**AGO10 (Protein argonaute 10), Arabidopsis thaliana**

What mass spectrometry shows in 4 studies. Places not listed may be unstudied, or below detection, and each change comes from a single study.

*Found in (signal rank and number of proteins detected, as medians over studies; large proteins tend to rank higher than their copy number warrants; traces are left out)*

  phyllosphere (Methylobacterium extorquens with Arabidopsis thaliana)	rank 640 of 2200 (1 study)
  embryo	rank 780 of 1900 (1 study)

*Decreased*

  Arabidopsis thaliana Col-0 plants | carbon starvation vs control with carbon | 2.3-fold (n=4)
  Arabidopsis thaliana plants | carbon starvation vs control with carbon, in atg7 knockout | 1.9-fold (n=4)
  Arabidopsis thaliana plants | carbon starvation vs control with carbon, in atg8 nine-gene mutant | 2.4-fold (n=4)

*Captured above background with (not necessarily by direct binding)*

  pull-downs with beads from nucleoplasmic protein extract of Arabidopsis thaliana | AtGRP7 RNA-bait pull-down vs empty beads | 2.4-fold (n=4)